**Tyrosine-protein kinase BAZ1B (BAZ1B) in Homo sapiens [Q9UIG0] (entries 1 to 234 of 936)**

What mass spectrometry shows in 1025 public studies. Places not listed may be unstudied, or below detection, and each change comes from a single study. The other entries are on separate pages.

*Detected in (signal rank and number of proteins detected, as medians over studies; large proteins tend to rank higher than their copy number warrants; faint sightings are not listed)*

• RC-K8 cells [#94 of 7800 (1 study)]
• embryoid bodies [#93 of 7200 (1 study)]
• OCI-Ly1 cells [#130 of 7900 (1 study)]
• NCI-H929 cells [#170 of 8500 (1 study)]
• KCNR cells [#190 of 8700 (1 study)]
• iPSC-derived neural cells [#190 of 8300 (1 study)]
• fibroblasts (Homo sapiens with Human betaherpesvirus 5) [#190 of 6900 (1 study)]
• SEM cells [#220 of 8100 (1 study)]
• OV231 cells [#210 of 7200 (1 study)]
• NALM-6 cells [#240 of 8100 (1 study)]
• MAST109 cells [#250 of 8700 (1 study)]
• CHME3 cells [#170 of 3800 (1 study)]
• SW480 and SW620 cells [#180 of 3700 (1 study)]
• ovarian clear cell carcinoma cells [#250 of 6100 (1 study)]
• KMS-34 cells [#220 of 4700 (1 study)]
• D283 Med cells [#320 of 9600 (1 study)]
• MEL202 R625G-DEG cells [#310 of 7900 (1 study)]
• alveoli [#140 of 1400 (1 study)]
• A549-hACE2 cells (Homo sapiens with Severe acute respiratory syndrome coronavirus 2) [#300 of 6700 (1 study)]
• naive pluripotent stem cells [#250 of 4300 (1 study)]
• osteosarcoma cells [#320 of 7100 (1 study)]
• iPSC-derived neuronal cells [#330 of 7600 (1 study)]
• cervical squamous cell carcinoma cells [#300 of 6300 (1 study)]
• A549 cells (Homo sapiens with Simian adenovirus Y25 with Severe acute respiratory syndrome coronavirus 2) [#310 of 6400 (1 study)]
• A549-hACE2 cells [#320 of 6700 (1 study)]
• KBM-7 cells [#340 of 7500 (1 study)]
• MCF7 and T47D cells [#340 of 7400 (1 study)]
• B cells [#280 of 4900 (2 studies, 91 to 470)]
• fibroblasts (Homo sapiens with Murine respirovirus) [#350 of 7300 (1 study)]
• renal proximal tubular epithelial cells (Homo sapiens with BK polyomavirus) [#360 of 7500 (1 study)]
• RH36 cells [#270 of 4300 (1 study)]
• Mast97 cells [#400 of 8700 (1 study)]
• TEX cells [#360 of 6800 (1 study)]
• cancer cell lines [#360 of 6900 (2 studies, 220 to 500)]
• renal proximal tubular epithelial cells [#380 of 7500 (1 study)]
• NCI-H1568 cells [#380 of 7200 (1 study)]
• K029A cells [#370 of 6600 (1 study)]
• RS4;11 cells [#350 of 5800 (1 study)]
• giant cell tumor of bone cells [#380 of 7000 (1 study)]
• LNCaP AI cells [#380 of 6700 (1 study)]
• skeletal muscle myotubes [#270 of 3600 (1 study)]
• A549 cells (Homo sapiens with Human adenovirus C serotype 5) [#350 of 5600 (1 study)]
• PEO1 cells [#370 of 6300 (1 study)]
• MDA-MB-231-LM2 cells [#350 of 5600 (1 study)]
• 1BR3-hTERT cells [#400 of 7400 (1 study)]
• proximal tubular epithelial cells [#380 of 6400 (1 study)]
• MOLT-4 cells [#360 of 5600 (2 studies, 280 to 440)]
• epithelium overlying fibroblastic foci [#250 of 2500 (1 study)]
• BT-20 cells [#460 of 8100 (1 study)]
• TIG-3 cells [#440 of 6700 (1 study)]
• 1321N1 cells [#590 of 11000 (1 study)]
• JJN-3 cells [#520 of 8400 (1 study)]
• gastric cancer cell lines [#500 of 7500 (1 study)]
• 293T cells (Homo sapiens with Severe acute respiratory syndrome coronavirus 2) [#520 of 7600 (1 study)]
• SK-N-BE(2) cells (Homo sapiens with Human alphaherpesvirus 3) [#450 of 5600 (1 study)]
• WM239A cells [#530 of 7200 (1 study)]
• SK-N-BE(2) cells [#480 of 5600 (1 study)]
• NCI-H660 cells [#620 of 9500 (1 study)]
• Ewing sarcoma xenograft tumors (Homo sapiens with Mus musculus) [#490 of 5600 (1 study)]
• fibroblasts [#540 of 6800 (5 studies, 350 to 3100)]
• COR-L24 cells [#620 of 8500 (1 study)]
• QBI-293 cells [#560 of 7000 (1 study)]
• HFFF-TERT fibroblasts (Homo sapiens with Human betaherpesvirus 5) [#570 of 7000 (2 studies, 370 to 760)]
• HCCLM3 cells [#520 of 5800 (1 study)]
• OCI cells [#370 of 2900 (1 study)]
• stem cell-derived cerebral organoids [#510 of 5600 (1 study)]
• U1 cells (Homo sapiens with Human immunodeficiency virus 1) [#570 of 6400 (1 study)]
• T2 cells [#490 of 4700 (1 study)]
• KYSE-270 cells [#660 of 8300 (1 study)]
• HSMM-C3 cells [#460 of 4100 (1 study)]
• HLE-B3 cells [#490 of 4600 (1 study)]
• OV81.2 cells [#620 of 7200 (1 study)]
• bone marrow mesenchymal stem cells [#610 of 7100 (1 study)]
• Flp-In T-REx 293 cells [#670 of 8300 (1 study)]
• A673 cells [#570 of 5900 (2 studies, 310 to 820)]
• GP2d cells [#590 of 6200 (1 study)]
• NB4 cells [#530 of 4900 (2 studies, 500 to 560)]
• Kasumi-1 cells [#540 of 5200 (2 studies, 470 to 620)]
• CHP-212 cells [#330 of 1900 (1 study)]
• embryonic stem cells [#640 of 7100 (6 studies, 240 to 2400)]
• urothelial cells (Homo sapiens with BK polyomavirus) [#660 of 7500 (1 study)]
• KG-1 cells [#590 of 6000 (1 study)]
• acute myeloid leukemia cells [#500 of 4300 (1 study)]
• glioma stem cells [#650 of 7000 (3 studies, 350 to 1800)]
• HFFF-TERT fibroblasts [#650 of 6900 (2 studies, 500 to 800)]
• iPSC-derived cardioids [#540 of 4600 (1 study)]
• HFFF-TERT fibroblasts (Homo sapiens with Vaccinia virus) [#670 of 6900 (2 studies, 530 to 820)]
• MD55A3 cells [#720 of 7700 (1 study)]
• fibroblasts (Homo sapiens with human cytomegalovirus) [#680 of 6600 (1 study)]
• Hep3B2.1-7 cells [#680 of 6600 (1 study)]
• PLB-985 cells [#650 of 5900 (1 study)]
• pleura [#630 of 5500 (1 study)]
• RD cells (Homo sapiens with Enterovirus A71) [#430 of 2600 (1 study)]
• urothelial cells [#740 of 7500 (1 study)]
• CD34+ hematopoietic stem/progenitor cells [#720 of 7000 (1 study)]
• SNU-423 cells [#700 of 6600 (1 study)]
• KM12L4a cells [#650 of 5600 (1 study)]
• B-ALL cells [#370 of 1800 (1 study)]
• LS180 cells [#920 of 11000 (1 study)]
• 293T cells [#650 of 5400 (2 studies, 510 to 780)]
• HPB-ALL cells [#510 of 3200 (1 study)]
• T-ALL cells [#620 of 4800 (2 studies, 470 to 770)]
• HaCaT cells (Homo sapiens with Human alphaherpesvirus 1) [#680 of 5800 (1 study)]
• HL-60 cells [#660 of 5400 (5 studies, 200 to 2200)]
• U937 cells [#660 of 5400 (6 studies, 150 to 1400)]
• SU.86.86 cells [#800 of 7900 (1 study)]
• ML-2 cells [#690 of 5800 (1 study)]
• HAP1 cells [#770 of 7100 (11 studies, middle half 160 to 1200)]
• H4 cells [#660 of 5100 (1 study)]
• OMM2.3 cells [#550 of 3300 (1 study)]
• Huh7 cells (Homo sapiens with MERS coronavirus) [#800 of 6900 (1 study)]
• N/TERT-1 keratinocytes [#800 of 6900 (1 study)]
• iPSC-derived cardiac cells [#800 of 6800 (1 study)]
• NB1 cells [#900 of 8300 (2 studies, 200 to 1600)]
• A549-ACE2 cells (Homo sapiens with Severe acute respiratory syndrome coronavirus 2) [#750 of 5700 (3 studies, 280 to 2300)]
• HK-2 cells (Homo sapiens with Severe acute respiratory syndrome coronavirus 2) [#650 of 4300 (1 study)]
• A549-ACE2 cells [#750 of 5700 (3 studies, 280 to 2100)]
• KM12SM cells [#820 of 6700 (1 study)]
• CD4+CCR6+ T cells [#700 of 5000 (1 study)]
• Mono-Mac-6 cells [#780 of 6000 (1 study)]
• PL-21 cells [#760 of 5700 (1 study)]
• KM12 cells [#750 of 5500 (2 studies, 730 to 770)]
• AC16 cells (Homo sapiens with Severe acute respiratory syndrome coronavirus 2) [#670 of 4400 (1 study)]
• cultured cancer cells [#940 of 8300 (1 study)]
• RKO cells [#750 of 5200 (9 studies, middle half 600 to 920)]
• RD cells [#920 of 7700 (2 studies, 500 to 1300)]
• SH-SY5Y cells [#880 of 7100 (15 studies, middle half 340 to 1100)]
• osteoblasts [#890 of 7100 (1 study)]
• SIG-M5 cells [#810 of 5800 (1 study)]
• MO3.13 cells [#520 of 2400 (2 studies, 420 to 620)]
• OCI-AML2 cells [#790 of 5200 (2 studies, 740 to 840)]
• MM6 cells [#840 of 5900 (1 study)]
• SeAx cells [#640 of 3500 (1 study)]
• kidney tubular epithelial cells [#1100 of 9200 (1 study)]
• prostate tumor orthograft (Homo sapiens with Mus musculus) [#600 of 3000 (1 study)]
• Merkel cell carcinoma xenograft tumor (Homo sapiens with Mus musculus) [#1100 of 11000 (1 study)]
• SD-1 cells [#840 of 5700 (1 study)]
• SW480 cells [#910 of 6700 (8 studies, middle half 590 to 1500)]
• neural progenitor cells [#960 of 7300 (3 studies, 690 to 970)]
• A549 cells (Homo sapiens with Influenza A virus) [#950 of 7100 (4 studies, 490 to 2400)]
• pluripotent stem cell-derived neurons [#720 of 4100 (1 study)]
• SF188 cells [#600 of 2800 (1 study)]
• cultured breast cell line [#960 of 6900 (1 study)]
• KG-1a cells [#890 of 6000 (1 study)]
• THP-1 macrophages (Homo sapiens with Vaccinia virus) [#980 of 7200 (1 study)]
• HEL92.1.7 cells [#880 of 5800 (1 study)]
• mesangial cells [#960 of 6800 (1 study)]
• EOL-1 cells [#890 of 5900 (1 study)]
• TT cells [#1100 of 8100 (1 study)]
• OCI-AML5 cells [#900 of 5900 (1 study)]
• P12-ICHIKAWA cells [#680 of 3300 (1 study)]
• SNU-C5 cells (Homo sapiens with Escherichia coli) [#1100 of 9100 (1 study)]
• LM3 cells [#860 of 5300 (1 study)]
• MOLT-16 cells [#680 of 3400 (1 study)]
• HSB-2 cells [#690 of 3300 (1 study)]
• SET-2 cells [#920 of 5900 (1 study)]
• Jurkat cells [#900 of 5600 (19 studies, middle half 770 to 1500)]
• JeKo-1 cells [#900 of 5500 (1 study)]
• double-positive cells [#920 of 5800 (1 study)]
• SKM-1 cells [#940 of 6000 (1 study)]
• HFFF-TERT fibroblasts (Homo sapiens with human cytomegalovirus) [#930 of 5800 (1 study)]
• neurons [#930 of 5800 (1 study)]
• testis [#930 of 5700 (1 study)]
• A549 cells (Homo sapiens with Influenza B virus) [#900 of 5300 (1 study)]
• tumor [#980 of 6200 (1 study)]
• CCRF-CEM cells [#750 of 3600 (1 study)]
• GAMG cells [#1000 of 7000 (2 studies, 850 to 1200)]
• Hs 578T cells [#940 of 5600 (2 studies, 620 to 1300)]
• Huh7 cells (Homo sapiens with Severe acute respiratory syndrome coronavirus 2) [#960 of 5900 (2 studies, 620 to 1300)]
• CD8+ CAR-T cells [#1000 of 6400 (1 study)]
• 451Lu cells [#790 of 4000 (1 study)]
• LUHMES cells [#870 of 4700 (2 studies, 720 to 1000)]
• UT-7 cells [#980 of 5900 (1 study)]
• T-REx-293 cells [#1100 of 7100 (2 studies, 970 to 1200)]
• SK-N-SH cells (Homo sapiens with Severe acute respiratory syndrome coronavirus 2) [#870 of 4600 (1 study)]
• medulloblastoma tumor [#1200 of 8300 (1 study)]
• ventricular zone [#660 of 2600 (1 study)]
• HMC3 cells [#1200 of 8100 (2 studies, 1100 to 1200)]
• SNU-C5 cells [#1200 of 8000 (1 study)]
• brain organoids (Homo sapiens with Oropouche virus) [#940 of 5200 (1 study)]
• peripheral blood AML blasts [#970 of 5500 (1 study)]
• AsPC-1 cells [#1100 of 6700 (1 study)]
• MDA-MB-468 cells [#1000 of 6200 (4 studies, 440 to 1100)]
• 22Rv1 cells [#940 of 5100 (8 studies, middle half 700 to 1400)]
• C-28/I2 cells [#810 of 3800 (1 study)]
• OMM2.5 cells [#760 of 3400 (1 study)]
• HT-1080 cells [#1000 of 6200 (4 studies, 700 to 2000)]
• HaCaT cells [#1000 of 5800 (5 studies, 680 to 2300)]
• LM2 cells [#1200 of 7400 (1 study)]
• soleus muscle [#1000 of 5800 (1 study)]
• retinal pigment epithelium [#1100 of 7100 (1 study)]
• ERα-CALUX cells [#930 of 4700 (1 study)]
• PNT1A cells [#990 of 5300 (1 study)]
• IGROV1 cells [#990 of 5200 (1 study)]
• medulloblastoma [#1200 of 7700 (2 studies, 1100 to 1300)]
• induced pluripotent stem cells [#1200 of 7500 (16 studies, middle half 760 to 1500)]
• OVCAR-3 cells [#1300 of 8700 (2 studies, 660 to 1900)]
• induced neurons [#1100 of 6700 (4 studies, 1100 to 1400)]
• U251 cells [#1100 of 6600 (2 studies, 1100 to 1200)]
• HCT116 cells [#1100 of 5700 (29 studies, middle half 800 to 1300)]
• U2OS cells [#1000 of 5000 (19 studies, middle half 650 to 1400)]
• Expi293F cells [#830 of 3400 (1 study)]
• OCI-AML3 cells [#940 of 4300 (3 studies, 780 to 1900)]
• trophectoderm-like cells [#1300 of 8600 (1 study)]
• A549 cells [#1100 of 6300 (28 studies, middle half 780 to 1600)]
• SCC13 cells [#950 of 4400 (1 study)]
• tumor pericytes [#1100 of 5600 (1 study)]
• pancreatic tumor [#1300 of 8200 (2 studies, 1300 to 1400)]
• neuroblastoma cells [#760 of 2700 (2 studies, 610 to 910)]
• patient-derived glioblastoma cells [#940 of 4100 (1 study)]
• Caco-2 cells (Homo sapiens with Severe acute respiratory syndrome coronavirus 2) [#1000 of 5100 (4 studies, 620 to 1500)]
• colorectal cancer organoids [#1200 of 6300 (2 studies, 520 to 1800)]
• pluripotent stem cells [#1100 of 5600 (1 study)]
• RPMI-8226 cells [#1000 of 4900 (3 studies, 320 to 1400)]
• PEER cells [#870 of 3400 (1 study)]
• cortical plate [#760 of 2600 (1 study)]
• LS1034 cells [#1300 of 7900 (1 study)]
• OVSAHO cells [#1100 of 5000 (1 study)]
• iPS cells [#880 of 3400 (5 studies, 570 to 1700)]
• BT-549 cells [#1200 of 5900 (4 studies, 260 to 1800)]
• MelJuSo cells [#1100 of 5000 (2 studies, 880 to 1300)]
• LNCaP cells [#1200 of 6000 (7 studies, 550 to 2000)]
• ACH-3P cells [#790 of 2600 (1 study)]
• glioblastoma cells [#1300 of 6400 (5 studies, 210 to 5100)]
• peripheral blood leukemia cells [#1200 of 5600 (3 studies, 990 to 1400)]
• prostate cancer cells [#1300 of 7100 (3 studies, 1300 to 1400)]
• SW620 cells [#1300 of 6700 (4 studies, 480 to 1600)]
• mesenchymal stem cells [#1300 of 6900 (2 studies, 980 to 1700)]
• regulatory T cells [#880 of 3100 (1 study)]
• BE(2)-C cells [#1200 of 5400 (2 studies, 1000 to 1300)]
• ME-1 cells [#1200 of 5800 (1 study)]
• ALL-SIL cells [#920 of 3300 (1 study)]
• HD-MB03 cells [#1100 of 4300 (2 studies, 760 to 1400)]
• naive T cells [#1200 of 5400 (1 study)]